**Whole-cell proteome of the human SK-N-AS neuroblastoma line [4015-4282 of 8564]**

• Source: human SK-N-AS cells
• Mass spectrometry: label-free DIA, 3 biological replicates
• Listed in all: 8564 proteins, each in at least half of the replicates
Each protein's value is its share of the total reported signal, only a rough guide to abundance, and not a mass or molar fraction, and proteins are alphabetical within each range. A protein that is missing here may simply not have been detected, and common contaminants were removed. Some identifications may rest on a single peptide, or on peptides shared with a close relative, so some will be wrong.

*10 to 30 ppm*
Gene	Protein
AAMDC	Mth938 domain-containing protein
ABHD10	Palmitoyl-protein thioesterase ABHD10, mitochondrial
ACAA1	3-ketoacyl-CoA thiolase, peroxisomal
ADAM17	Disintegrin and metalloproteinase domain-containing protein 17
AGAP2	Arf-GAP with GTPase, ANK repeat and PH domain-containing protein 2
AKAP13	A-kinase anchor protein 13
ALDH1B1	Aldehyde dehydrogenase X, mitochondrial
ANAPC16	Anaphase-promoting complex subunit 16
ANK2	Ankyrin-2
ANPEP	Aminopeptidase N
ANXA10	Annexin A10
APH1A	Gamma-secretase subunit APH-1A
ARB2A	Cotranscriptional regulator ARB2A
ARHGAP10	Rho GTPase-activating protein 10
ARHGAP12	Rho GTPase-activating protein 12
ARHGAP18	Rho GTPase-activating protein 18
ARHGAP5	Rho GTPase-activating protein 5
ARID1B	AT-rich interactive domain-containing protein 1B
ARL6IP6	ADP-ribosylation factor-like protein 6-interacting protein 6
ARMC10	Armadillo repeat-containing protein 10
ATL1	Atlastin-1
ATP13A3	Cation-transporting ATPase
ATPAF1	ATP synthase mitochondrial F1 complex assembly factor 1
ATRX	Transcriptional regulator ATRX
AURKA	Aurora kinase A
BAD	Bcl2-associated agonist of cell death
BCAR1	Breast cancer anti-estrogen resistance protein 1
BOLA1	BolA-like protein 1
BPTF	Nucleosome-remodeling factor subunit BPTF
C15orf40	UPF0235 protein C15orf40
CAMK2B	Calcium/calmodulin-dependent protein kinase type II subunit beta
CAMLG	Guided entry of tail-anchored proteins factor CAMLG
CAPN5	Calpain-5
CBR3	Carbonyl reductase [NADPH] 3
CCDC167	Coiled-coil domain-containing protein 167
CCNT2	Cyclin-T2
CD320	CD320 antigen
CD58	Lymphocyte function-associated antigen 3
CDC23	Cell division cycle protein 23 homolog
CEP97	Centrosomal protein of 97 kDa
CFAP36	Cilia- and flagella-associated protein 36
CHD1	Chromodomain-helicase-DNA-binding protein 1
CHMP1B	Charged multivesicular body protein 1b
CHST14	Carbohydrate sulfotransferase 14
CLDND1	Claudin domain-containing protein 1
CMC2	COX assembly mitochondrial protein 2 homolog
CNOT4	CCR4-NOT transcription complex subunit 4
CNOT8	CCR4-NOT transcription complex subunit 8
COMMD8	COMM domain-containing protein 8
COQ8B	Atypical kinase COQ8B, mitochondrial
COX7B	Cytochrome c oxidase subunit 7B, mitochondrial
CPA1	Carboxypeptidase A1
CTAG2	Cancer/testis antigen 2
CTDSPL2	CTD small phosphatase-like protein 2
CTSC	Dipeptidyl peptidase 1
CTSL	Procathepsin L
DDX28	Probable ATP-dependent RNA helicase DDX28
DEGS1	Sphingolipid delta(4)-desaturase DES1
DIP2B	Disco-interacting protein 2 homolog B
DOK3	Docking protein 3
DPH1	2-(3-amino-3-carboxypropyl)histidine synthase subunit 1
ECD	Protein ecdysoneless homolog
ECHDC3	Enoyl-CoA hydratase domain-containing protein 3, mitochondrial
ECSIT	Evolutionarily conserved signaling intermediate in Toll pathway, mitochondrial
EGFR	Epidermal growth factor receptor
EI24	Etoposide-induced protein 2.4 homolog
EPB41L5	Band 4.1-like protein 5
EPN2	Epsin-2
ERAL1	GTPase Era, mitochondrial
ERBIN	Erbin
ERF	ETS domain-containing transcription factor ERF
FBLN1	Fibulin-1
FBN2	Fibrillin-2
FBXO21	F-box only protein 21
FOSL1	Fos-related antigen 1
FRYL	Protein furry homolog-like
GEMIN2	Gem-associated protein 2
GIT2	ARF GTPase-activating protein GIT2
GM2A	Ganglioside GM2 activator
GMPPB	Mannose-1-phosphate guanylyltransferase catalytic subunit beta
GNB4	Guanine nucleotide-binding protein subunit beta-4
GNPDA2	Glucosamine-6-phosphate deaminase 2
GOLPH3	Golgi phosphoprotein 3
GPAA1	GPI-anchor transamidase component GPAA1
GPD2	Glycerol-3-phosphate dehydrogenase, mitochondrial
GSK3B	Glycogen synthase kinase-3 beta
GSKIP	GSK3B-interacting protein
GUSB	Beta-glucuronidase
HABP4	Intracellular hyaluronan-binding protein 4
HBS1L	HBS1-like protein
HDAC1	Histone deacetylase 1
HERC2	E3 ubiquitin-protein ligase HERC2
HGF	Hepatocyte growth factor
HLA-C	HLA class I histocompatibility antigen, C alpha chain
HOOK3	Protein Hook homolog 3
HS1BP3	HCLS1-binding protein 3
HSPA6	Heat shock 70 kDa protein 6
ID1	DNA-binding protein inhibitor ID-1
IGFBP4	Insulin-like growth factor-binding protein 4
ILK	Scaffold protein ILK
INTS14	Integrator complex subunit 14
INTS4	Integrator complex subunit 4
IPO13	Importin-13
IRF3	Interferon regulatory factor 3
ISCA1	Iron-sulfur cluster assembly 1 homolog, mitochondrial
ITGB5	Integrin beta-5
JUNB	Transcription factor JunB
JUND	Transcription factor JunD
KCNJ10	ATP-sensitive inward rectifier potassium channel 10
KIAA0586	Protein TALPID3
KIF14	Kinesin-like protein KIF14
KLHL13	Kelch-like protein 13
LCMT1	Leucine carboxyl methyltransferase 1
LENG1	Leukocyte receptor cluster member 1
LOC400499	Putative uncharacterized protein LOC400499
LPCAT1	Lysophosphatidylcholine acyltransferase 1
LTV1	Protein LTV1 homolog
MAGEA9	Melanoma-associated antigen 9
MASTL	Serine/threonine-protein kinase greatwall
MAZ	Myc-associated zinc finger protein
MCM3AP	Germinal-center associated nuclear protein
MCU	Calcium uniporter protein, mitochondrial
MDC1	Mediator of DNA damage checkpoint protein 1
MDP1	Magnesium-dependent phosphatase 1
MECR	Enoyl-[acyl-carrier-protein] reductase, mitochondrial
MEIS2	Homeobox protein Meis2
MICAL3	[F-actin]-monooxygenase MICAL3
MICOS13	MICOS complex subunit MIC13
MLLT1	Protein ENL
MMP14	Matrix metalloproteinase-14
MON2	Protein MON2 homolog
MPDU1	Mannose-P-dolichol utilization defect 1 protein
MPHOSPH6	M-phase phosphoprotein 6
MPP1	55 kDa erythrocyte membrane protein
MRPS15	Small ribosomal subunit protein uS15m
MT-ATP6	ATP synthase F(0) complex subunit a
MT-CO1	Cytochrome c oxidase subunit 1
MUL1	Mitochondrial ubiquitin ligase activator of NFKB 1
MYO19	Unconventional myosin-XIX
NAA35	N-alpha-acetyltransferase 35, NatC auxiliary subunit
NCAPG2	Condensin-2 complex subunit G2
NCOR1	Nuclear receptor corepressor 1
NDUFAF7	Protein arginine methyltransferase NDUFAF7, mitochondrial
NEB	Nebulin
NEK1	Serine/threonine-protein kinase Nek1
NEK7	Serine/threonine-protein kinase Nek7
NEU1	Sialidase-1
NFIA	Nuclear factor 1 A-type
NFKB2	Nuclear factor NF-kappa-B p100 subunit
NOB1	RNA-binding protein NOB1
NOP9	Nucleolar protein 9
NRN1	Neuritin
NUDT4B/NUDT4	Diphosphoinositol polyphosphate phosphohydrolase NUDT4B
NUP42	Nucleoporin NUP42
NXT1	NTF2-related export protein 1
ORC3	Origin recognition complex subunit 3
ORC5	Origin recognition complex subunit 5
OXR1	Oxidation resistance protein 1
P3H3	Prolyl 3-hydroxylase 3
PARP14	Protein mono-ADP-ribosyltransferase PARP14
PBX2	Pre-B-cell leukemia transcription factor 2
PCCA	Propionyl-CoA carboxylase alpha chain, mitochondrial
PCDH1	Protocadherin-1
PDLIM2	PDZ and LIM domain protein 2
PDPK1	3-phosphoinositide-dependent protein kinase 1
PDXK	Pyridoxal kinase
PDXP	Chronophin
PDZD11	PDZ domain-containing protein 11
PENK	Proenkephalin-A
PEX6	Peroxisomal ATPase PEX6
PHACTR4	Phosphatase and actin regulator 4
PHKA1	Phosphorylase b kinase regulatory subunit alpha, skeletal muscle isoform
PIGO	GPI ethanolamine phosphate transferase 3, catalytic subunit
PIK3C2A	Phosphatidylinositol 4-phosphate 3-kinase C2 domain-containing subunit alpha
PIR	Pirin
POGK	Pogo transposable element with KRAB domain
POP4	Ribonuclease P protein subunit p29
PPP1R11	E3 ubiquitin-protein ligase PPP1R11
PRC1	Protein regulator of cytokinesis 1
PRKCB	Protein kinase C beta type
PSMG4	Proteasome assembly chaperone 4
PTEN	Phosphatidylinositol 3,4,5-trisphosphate 3-phosphatase and dual-specificity protein phosphatase PTEN
PTX3	Pentraxin-related protein PTX3
QPCTL	Glutaminyl-peptide cyclotransferase-like protein
RAB23	Ras-related protein Rab-23
RAB9A	Ras-related protein Rab-9A
RBM33	RNA-binding protein 33
RBM5	RNA-binding protein 5
RBMXL1	RNA binding motif protein, X-linked-like-1
REXO4	RNA exonuclease 4
RICTOR	Rapamycin-insensitive companion of mTOR
RIOK1	Serine/threonine-protein kinase RIO1
RPIA	Ribose-5-phosphate isomerase
RPS6KA1	Ribosomal protein S6 kinase alpha-1
RTN4IP1	NAD(P)H oxidoreductase RTN4IP1, mitochondrial
SAC3D1	SAC3 domain-containing protein 1
SACM1L	Phosphatidylinositol-3-phosphatase SAC1
SASH3	SAM and SH3 domain-containing protein 3
SCAMP2	Secretory carrier-associated membrane protein 2
SCD	Stearoyl-CoA desaturase
SCN2A	Sodium channel protein type 2 subunit alpha
SDCBP2	Syntenin-2
SEC14L2	SEC14-like protein 2
SEMA4C	Semaphorin-4C
SFT2D1	Vesicle transport protein SFT2A
SLC38A2	Sodium-coupled neutral amino acid symporter 2
SLC39A1	Zinc transporter ZIP1
SLC49A4	Solute carrier family 49 member 4
SLC4A2	Anion exchange protein 2
SMAD4	Mothers against decapentaplegic homolog 4
SMIM12	Small integral membrane protein 12
SNCA	Alpha-synuclein
SNTB2	Beta-2-syntrophin
SPNS1	Protein spinster homolog 1
SPTY2D1	Protein SPT2 homolog
SRA1	Steroid receptor RNA activator 1
SRC	Proto-oncogene tyrosine-protein kinase Src
SSBP2	Single-stranded DNA-binding protein 2
STK38L	Serine/threonine-protein kinase 38-like
STMN3	Stathmin-3
STX6	Syntaxin-6
STXBP1	Syntaxin-binding protein 1
SYK	Tyrosine-protein kinase SYK
SYNPO	Synaptopodin
SYVN1	E3 ubiquitin-protein ligase synoviolin
TAF2	Transcription initiation factor TFIID subunit 2
TAF4	Transcription initiation factor TFIID subunit 4
TAF5	Transcription initiation factor TFIID subunit 5
TBC1D5	TBC1 domain family member 5
TCF3	Transcription factor E2-alpha
TCP11L1	T-complex protein 11-like protein 1
TEPSIN	AP-4 complex accessory subunit Tepsin
THOC7	THO complex subunit 7
THTPA	Thiamine-triphosphatase
THUMPD3	tRNA (guanine(6)-N(2))-methyltransferase THUMP3
TIMM21	Mitochondrial import inner membrane translocase subunit Tim21
TJP1	Tight junction protein 1 (Zona occludens 1), isoform CRA_a
TMEM127	Transmembrane protein 127
TMEM128	Transmembrane protein 128
TMEM176B	Transmembrane protein 176B
TMEM237	Transmembrane protein 237
TNS4	Tensin-4
TOR3A	Torsin-3A
TPBG	Trophoblast glycoprotein
TRAFD1	TRAF-type zinc finger domain-containing protein 1
TRBV12-3	T cell receptor beta variable 12-3
TSR2	Pre-rRNA-processing protein TSR2 homolog
TXN2	Thioredoxin, mitochondrial
UBR2	E3 ubiquitin-protein ligase UBR2
UMAD1	UBAP1-MVB12-associated (UMA)-domain containing protein 1
UQCC1	Ubiquinol-cytochrome c reductase complex assembly factor 1
USP36	Ubiquitin carboxyl-terminal hydrolase 36
USP54	Ubiquitin carboxyl-terminal hydrolase 54
UTP6	U3 small nucleolar RNA-associated protein 6 homolog
VIPAS39	Spermatogenesis-defective protein 39 homolog
VPS26B	Vacuolar protein sorting-associated protein 26B
VPS41	Vacuolar protein sorting-associated protein 41 homolog
VTI1A	Vesicle transport through interaction with t-SNAREs homolog 1A
WIPF2	WAS/WASL-interacting protein family member 2
YEATS2	YEATS domain-containing protein 2
ZBTB8OS	Protein archease
ZC3H7A	Zinc finger CCCH domain-containing protein 7A
ZMAT2	Zinc finger matrin-type protein 2
ZNF830	Zinc finger protein 830
ZNHIT3	Zinc finger HIT domain-containing protein 3
ZNHIT6	Box C/D snoRNA protein 1
ZWINT	Outer kinetochore KNL1 complex subunit ZWINT
ZZZ3	ZZ-type zinc finger-containing protein 3